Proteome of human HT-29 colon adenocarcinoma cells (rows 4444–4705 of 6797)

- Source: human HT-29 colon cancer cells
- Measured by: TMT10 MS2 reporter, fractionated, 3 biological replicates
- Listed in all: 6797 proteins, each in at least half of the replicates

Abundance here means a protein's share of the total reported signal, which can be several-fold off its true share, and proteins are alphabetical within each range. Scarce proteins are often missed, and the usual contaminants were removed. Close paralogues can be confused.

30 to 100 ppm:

| gene name | description |
| --- | --- |
| ABCB6 | ATP-binding cassette sub-family B member 6 |
| ACSF3 | Malonate--CoA ligase ACSF3, mitochondrial |
| ACSS2 | Acetyl-coenzyme A synthetase, cytoplasmic |
| ACTR8 | Actin-related protein 8 |
| AIDA | Axin interactor, dorsalization-associated protein |
| ALG11 | GDP-Man:Man(3)GlcNAc(2)-PP-Dol alpha-1,2-mannosyltransferase |
| ALPK3 | Alpha-protein kinase 3 |
| ANKRD16 | Ankyrin repeat domain-containing protein 16 |
| AP5Z1 | AP-5 complex subunit zeta-1 |
| APAF1 | Apoptotic protease-activating factor 1 |
| ARF5 | ADP-ribosylation factor 5 |
| ARHGEF11 | Rho guanine nucleotide exchange factor 11 |
| ARL2 | ADP-ribosylation factor-like protein 2 |
| ARMT1 | Damage-control phosphatase ARMT1 |
| ASPM | Abnormal spindle-like microcephaly-associated protein |
| ATE1 | Arginyl-tRNA--protein transferase 1 |
| ATG7 | Ubiquitin-like modifier-activating enzyme ATG7 |
| ATP2A3 | Sarcoplasmic/endoplasmic reticulum calcium ATPase 3 |
| ATP6V1H | V-type proton ATPase subunit H |
| BACH1 | Transcription regulator protein BACH1 |
| BCAR3 | Breast cancer anti-estrogen resistance protein 3 |
| BCL2L13 | Bcl-2-like protein 13 |
| BCS1L | Mitochondrial chaperone BCS1 |
| BICD1 | Protein bicaudal D homolog 1 |
| BIRC5 | Baculoviral IAP repeat-containing protein 5 |
| BLTP3A | Bridge-like lipid transfer protein family member 3A |
| BRIP1 | Fanconi anemia group J protein |
| BST2 | Bone marrow stromal antigen 2 |
| CALM3/CALM2/CALM1 | Calmodulin-3 |
| CAPN15 | Calpain-15 |
| CAPN5 | Calpain-5 |
| CCDC127 | Coiled-coil domain-containing protein 127 |
| CCDC167 | Coiled-coil domain-containing protein 167 |
| CCDC82 | Coiled-coil domain-containing protein 82 |
| CDAN1 | Codanin-1 |
| CDK16 | Cyclin-dependent kinase 16 |
| CDK2 | Cyclin-dependent kinase 2 |
| CDK5RAP1 | Mitochondrial tRNA methylthiotransferase CDK5RAP1 |
| CDKN2AIPNL | CDKN2AIP N-terminal-like protein |
| CEBPG | CCAAT/enhancer-binding protein gamma |
| CERS2 | Ceramide synthase 2 |
| CFAP20 | Cilia- and flagella-associated protein 20 |
| CFAP97 | Cilia- and flagella-associated protein 97 |
| CHKA | Choline kinase alpha |
| CHMP7 | Charged multivesicular body protein 7 |
| CLPP | ATP-dependent Clp protease proteolytic subunit, mitochondrial |
| CNNM3 | Metal transporter CNNM3 |
| COQ5 | 2-methoxy-6-polyprenyl-1,4-benzoquinol methylase, mitochondrial |
| COX19 | Cytochrome c oxidase assembly protein COX19 |
| COX20 | Cytochrome c oxidase assembly protein COX20, mitochondrial |
| CRBN | Protein cereblon |
| CTH | Cystathionine gamma-lyase |
| CYC1 | Cytochrome c1, heme protein, mitochondrial |
| CYP2S1 | Cytochrome P450 2S1 |
| DAPK1 | Death-associated protein kinase 1 |
| DCAF15 | DDB1- and CUL4-associated factor 15 |
| DCTN5 | Dynactin subunit 5 |
| DENND5B | DENN domain-containing protein 5B |
| DHX34 | Probable ATP-dependent RNA helicase DHX34 |
| DHX35 | Probable ATP-dependent RNA helicase DHX35 |
| DIABLO | Diablo IAP-binding mitochondrial protein |
| DNAJB4 | DnaJ homolog subfamily B member 4 |
| DNAJC25 | DnaJ homolog subfamily C member 25 |
| DOHH | Deoxyhypusine hydroxylase |
| DPH5 | Diphthine methyl ester synthase |
| DPH6 | Diphthine--ammonia ligase |
| DYRK1A | Dual specificity tyrosine-phosphorylation-regulated kinase 1A |
| EAF1 | ELL-associated factor 1 |
| EID2 | EP300-interacting inhibitor of differentiation 2 |
| ELP2 | Elongator complex protein 2 |
| EMC4 | ER membrane protein complex subunit 4 |
| EMC7 | Endoplasmic reticulum membrane protein complex subunit 7 |
| EPB41L5 | Band 4.1-like protein 5 |
| ESPL1 | Separin |
| EXOSC2 | Exosome complex component RRP4 |
| EYA3 | Protein phosphatase EYA3 |
| FADD | FAS-associated death domain protein |
| FAM117B | Protein FAM117B |
| FAM118A | Protein FAM118A |
| FAM133B | Protein FAM133B |
| FAM3A | Protein FAM3A |
| FAR1 | Fatty acyl-CoA reductase 1 |
| FBXO3 | F-box only protein 3 |
| FBXO30 | F-box only protein 30 |
| FECH | Ferrochelatase, mitochondrial |
| FER | Tyrosine-protein kinase Fer |
| FLAD1 | FAD synthase |
| FMNL2 | Formin-like protein 2 |
| FOCAD | Focadhesin |
| FRA10AC1 | Protein FRA10AC1 |
| GET3 | ATPase GET3 |
| GINM1 | Glycoprotein integral membrane protein 1 |
| GINS1 | DNA replication complex GINS protein PSF1 |
| GLMN | Glomulin |
| GNPNAT1 | Glucosamine 6-phosphate N-acetyltransferase |
| GNS | N-acetylglucosamine-6-sulfatase |
| GPAA1 | GPI-anchor transamidase component GPAA1 |
| GPC4 | Glypican-4 |
| GSTT1 | Glutathione S-transferase theta-1 |
| GTF3A | Transcription factor IIIA |
| GUF1 | Translation factor GUF1, mitochondrial |
| GUSB | Beta-glucuronidase |
| H6PD | GDH/6PGL endoplasmic bifunctional protein |
| HAUS8 | HAUS augmin-like complex subunit 8 |
| HDHD3 | Haloacid dehalogenase-like hydrolase domain-containing protein 3 |
| HIRA | Protein HIRA |
| ICE1 | Little elongation complex subunit 1 |
| IFT25 | Intraflagellar transport protein 25 homolog |
| ING5 | Inhibitor of growth protein 5 |
| IRF2BP2 | Interferon regulatory factor 2-binding protein 2 |
| JADE3 | Protein Jade-3 |
| KDM5B | Lysine-specific demethylase 5B |
| KHDC4 | KH homology domain-containing protein 4 |
| KLK10 | Kallikrein-10 |
| LACTB | Serine beta-lactamase-like protein LACTB, mitochondrial |
| LDAH | Lipid droplet-associated hydrolase |
| LGALS9/LGALS9C/LGALS9B | Galectin-9 |
| LPCAT4 | Lysophospholipid acyltransferase LPCAT4 |
| LRCH4 | Leucine-rich repeat and calponin homology domain-containing protein 4 |
| LXN | Latexin |
| MANBA | Beta-mannosidase |
| MAP2K7 | Dual specificity mitogen-activated protein kinase kinase 7 |
| MAPKAPK3 | MAP kinase-activated protein kinase 3 |
| MCUR1 | Mitochondrial calcium uniporter regulator 1 |
| MEAF6 | Chromatin modification-related protein MEAF6 |
| MED24 | Mediator of RNA polymerase II transcription subunit 24 |
| MED29 | Mediator of RNA polymerase II transcription subunit 29 |
| MEF2D | Myocyte-specific enhancer factor 2D |
| METTL5 | rRNA N(6)-adenosine-methyltransferase METTL5 |
| MNT | Max-binding protein MNT |
| MRPL10 | Large ribosomal subunit protein uL10m |
| MRPL18 | Large ribosomal subunit protein uL18m |
| MRPL54 | Large ribosomal subunit protein mL54 |
| MRPL55 | Large ribosomal subunit protein mL55 |
| MRPS16 | Small ribosomal subunit protein bS16m |
| MRPS34 | Small ribosomal subunit protein mS34 |
| MTFR1 | Mitochondrial fission regulator 1 |
| MTMR6 | Phosphatidylinositol-3,5-bisphosphate 3-phosphatase MTMR6 |
| MVB12A | Multivesicular body subunit 12A |
| MYADM | Myeloid-associated differentiation marker |
| NDFIP2 | NEDD4 family-interacting protein 2 |
| NDUFS5 | NADH dehydrogenase [ubiquinone] iron-sulfur protein 5 |
| NECAP1 | Adaptin ear-binding coat-associated protein 1 |
| NEK4 | Serine/threonine-protein kinase Nek4 |
| NME7 | Nucleoside diphosphate kinase homolog 7 |
| NOL4L/NOL4 | Nucleolar protein 4-like |
| NPC1 | NPC intracellular cholesterol transporter 1 |
| NSD3 | Histone-lysine N-methyltransferase NSD3 |
| NTHL1 | Endonuclease III-like protein 1 |
| NUB1 | NEDD8 ultimate buster 1 |
| NUP43 | Nucleoporin Nup43 |
| NUS1 | Dehydrodolichyl diphosphate synthase complex subunit NUS1 |
| ORC1 | Origin recognition complex subunit 1 |
| ORC4 | Origin recognition complex subunit 4 |
| PACSIN3 | Protein kinase C and casein kinase substrate in neurons protein 3 |
| PAN3 | PAN2-PAN3 deadenylation complex subunit PAN3 |
| PARD6B | Partitioning defective 6 homolog beta |
| PDF | Peptide deformylase, mitochondrial |
| PDZD11 | PDZ domain-containing protein 11 |
| PFKFB2 | 6-phosphofructo-2-kinase/fructose-2,6-bisphosphatase 2 |
| PI4K2A | Phosphatidylinositol 4-kinase type 2-alpha |
| PICK1 | PRKCA-binding protein |
| PIGO | GPI ethanolamine phosphate transferase 3, catalytic subunit |
| PIGU | GPI-anchor transamidase component PIGU |
| PIH1D1 | PIH1 domain-containing protein 1 |
| PIK3CA | Phosphatidylinositol 4,5-bisphosphate 3-kinase catalytic subunit alpha isoform |
| PKD2 | Polycystin-2 |
| PLGRKT | Plasminogen receptor (KT) |
| POLR1G | DNA-directed RNA polymerase I subunit RPA34 |
| PPIL3 | Peptidyl-prolyl cis-trans isomerase-like 3 |
| PPP1CC | Serine/threonine-protein phosphatase PP1-gamma catalytic subunit |
| PPP1R9A | Neurabin-1 |
| PPP2R3B | Serine/threonine-protein phosphatase 2A regulatory subunit B'' subunit beta |
| PRKACB | cAMP-dependent protein kinase catalytic subunit beta |
| PRKCE/PRKCH | Protein kinase C epsilon type |
| PSMF1 | Proteasome inhibitor PI31 subunit |
| PSMG2 | Proteasome assembly chaperone 2 |
| PTPN9 | Tyrosine-protein phosphatase non-receptor type 9 |
| PTRH2 | Peptidyl-tRNA hydrolase 2, mitochondrial |
| RAB12 | Ras-related protein Rab-12 |
| RAB23 | Ras-related protein Rab-23 |
| RAB4A | Ras-related protein Rab-4A |
| RAD51AP1 | RAD51-associated protein 1 |
| RAPH1 | Ras-associated and pleckstrin homology domains-containing protein 1 |
| RASSF3 | Ras association domain-containing protein 3 |
| RBM15B | Putative RNA-binding protein 15B |
| RCC1L | RCC1-like G exchanging factor-like protein |
| REEP4 | Receptor expression-enhancing protein 4 |
| RING1 | E3 ubiquitin-protein ligase RING1 |
| RNF113A | E3 ubiquitin-protein ligase RNF113A |
| RNF128 | E3 ubiquitin-protein ligase RNF128 |
| RNF5 | E3 ubiquitin-protein ligase RNF5 |
| RPF1 | Ribosome production factor 1 |
| RPS27 | Small ribosomal subunit protein eS27 |
| RPS6KA5 | Ribosomal protein S6 kinase alpha-5 |
| RRN3/RRN3P2 | RNA polymerase I-specific transcription initiation factor RRN3 |
| RWDD4 | RWD domain-containing protein 4 |
| SASH1 | SAM and SH3 domain-containing protein 1 |
| SCCPDH | Saccharopine dehydrogenase-like oxidoreductase |
| SEMA3A | Semaphorin-3A |
| SENP1 | Sentrin-specific protease 1 |
| SETD1A | Histone-lysine N-methyltransferase SETD1A |
| SH3BP4 | SH3 domain-binding protein 4 |
| SHARPIN | Sharpin |
| SHKBP1 | SH3KBP1-binding protein 1 |
| SHROOM1 | Protein Shroom1 |
| SIGIRR | Single Ig IL-1-related receptor |
| SKA1 | SKA complex subunit 1 |
| SKIL | Ski-like protein |
| SLC20A1 | Sodium-dependent phosphate transporter 1 |
| SLC7A1 | High affinity cationic amino acid transporter 1 |
| SP110 | Sp110 nuclear body protein |
| SREBF2 | Sterol regulatory element-binding protein 2 |
| STRIP1 | Striatin-interacting protein 1 |
| STX6 | Syntaxin-6 |
| SYN1 | Synapsin-1 |
| SYNJ1 | Synaptojanin-1 |
| TAF2 | Transcription initiation factor TFIID subunit 2 |
| TBC1D30 | TBC1 domain family member 30 |
| TCF7L2 | Transcription factor 7-like 2 |
| TDG | G/T mismatch-specific thymine DNA glycosylase |
| TEAD1/TEAD4/TEAD3 | Transcriptional enhancer factor TEF-1 |
| TERF1 | Telomeric repeat-binding factor 1 |
| TESC | Calcineurin B homologous protein 3 |
| THOC6 | THO complex subunit 6 |
| THUMPD2 | U6 snRNA (guanine-N(2))-methyltransferase THUMPD2 |
| TIMM10B | Mitochondrial import inner membrane translocase subunit Tim10 B |
| TMEM120A | Transmembrane protein 120A |
| TMEM126A | Transmembrane protein 126A |
| TMSB4X | Thymosin beta-4 |
| TNS1 | Tensin-1 |
| TOMM5 | Mitochondrial import receptor subunit TOM5 homolog |
| TOR1B | Torsin-1B |
| TRIM2 | Tripartite motif-containing protein 2 |
| TRIM32 | E3 ubiquitin-protein ligase TRIM32 |
| TRIM47 | E3 ubiquitin-protein ligase TRIM47 |
| TRMT61B | tRNA (adenine(58)-N(1))-methyltransferase, mitochondrial |
| TSEN54 | tRNA-splicing endonuclease subunit Sen54 |
| TSPAN3 | Tetraspanin-3 |
| TTC38 | Tetratricopeptide repeat protein 38 |
| TUBA1C | Tubulin alpha-1C chain |
| UBAP1 | Ubiquitin-associated protein 1 |
| UBE2E3/UBE2E2 | Ubiquitin-conjugating enzyme E2 E3 |
| UBQLN1 | Ubiquilin-1 |
| UBR3 | E3 ubiquitin-protein ligase UBR3 |
| UCKL1 | Uridine-cytidine kinase-like 1 |
| UNC13B | Protein unc-13 homolog B |
| VAMP7 | Vesicle-associated membrane protein 7 |
| WDR4 | tRNA (guanine-N(7)-)-methyltransferase non-catalytic subunit WDR4 |
| WDR76 | WD repeat-containing protein 76 |
| WDSUB1 | WD repeat, SAM and U-box domain-containing protein 1 |
| WWP1 | NEDD4-like E3 ubiquitin-protein ligase WWP1 |
| XPA | DNA repair protein complementing XP-A cells |
| XPC | DNA repair protein complementing XP-C cells |
| YES1 | Tyrosine-protein kinase Yes |
| YOD1 | Ubiquitin thioesterase OTU1 |
| ZBED5 | Zinc finger BED domain-containing protein 5 |
| ZBTB2 | Zinc finger and BTB domain-containing protein 2 |
| ZHX1 | Zinc fingers and homeoboxes protein 1 |
| ZMYM1 | Zinc finger MYM-type protein 1 |
| ZNF143 | Zinc finger protein 143 |
| ZNF24 | Zinc finger protein 24 |